# Arabidopsis thaliana SIT4 phosphatase-associated family protein (At1g30470)

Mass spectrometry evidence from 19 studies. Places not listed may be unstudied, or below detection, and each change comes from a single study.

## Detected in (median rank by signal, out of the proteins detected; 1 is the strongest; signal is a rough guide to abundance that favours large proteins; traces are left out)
* root [no. 1600 of 6200 (2 studies, 1500 to 1700)]
* mature pollen [no. 1400 of 3700 (1 study)]
* seed [no. 2400 of 7800 (1 study)]
* leaf epidermis (Arabidopsis thaliana with Fusarium graminearum) [no. 1700 of 3600 (1 study)]
* leaf epidermis [no. 1800 of 3700 (1 study)]
* seedling [no. 2500 of 4900 (8 studies, middle half 2300 to 3000)]
* whole plant [no. 2600 of 4800 (4 studies, 2300 to 3000)]

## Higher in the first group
* nitrogen starvation vs control with nitrogen, in atg7 knockout, in Arabidopsis thaliana plants: 1.6× (n=4)
* nitrogen starvation vs control with nitrogen, in atg8 nine-gene mutant, in Arabidopsis thaliana plants: 2× (n=4)

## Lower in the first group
* Cvi-0 vs Col-0, imbibed seeds, monosomal fraction, in seeds of Arabidopsis thaliana accession Cvi-0 vs seeds of Arabidopsis thaliana accession Col-0: 2.2× (n=3)

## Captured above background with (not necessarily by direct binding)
* YFP-RH3 pull-down vs untransformed control, Pst DC3000 (HopZ1a) inoculated, in anti-GFP pull-downs from leaves of adult Arabidopsis thaliana plants inoculated with Pseudomonas syringae pv. tomato DC3000 (HopZ1a): 3.5× (n=3)